Type III pantothenate kinase (coaX) in Pseudomonas aeruginosa [Q9HWC1]

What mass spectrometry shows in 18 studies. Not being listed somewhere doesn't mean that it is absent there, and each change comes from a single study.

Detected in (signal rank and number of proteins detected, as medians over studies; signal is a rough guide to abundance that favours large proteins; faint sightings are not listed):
• cultured cells (Pseudomonas aeruginosa with Pseudomonas phage WCHPA-P1); no. 940 of 3400 (1 study)
• cultured cells (Pseudomonas aeruginosa with Pseudomonas phage phiKZ); no. 1200 of 3000 (2 studies, 1100 to 1300)
• cultured cells; no. 1500 of 2800 (15 studies, middle half 1200 to 1700)
• intracellular in epithelial cells (Pseudomonas aeruginosa with Homo sapiens); no. 2800 of 4200 (1 study)

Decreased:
• carbenicillin (4 h) vs untreated 4 h control [Pseudomonas aeruginosa clinical isolate LESB58 grown in cation-adjusted Mueller-Hinton broth]: 1.9-fold (n=4)

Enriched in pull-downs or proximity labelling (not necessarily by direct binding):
• heme probe IW02 vs DMSO [probe-labelled, biotin-enriched proteins from Pseudomonas aeruginosa PAO1 cells]: 2.5-fold (n=4)
• heme probe IW28 vs DMSO [probe-labelled, biotin-enriched proteins from Pseudomonas aeruginosa PAO1 cells]: 3-fold (n=4)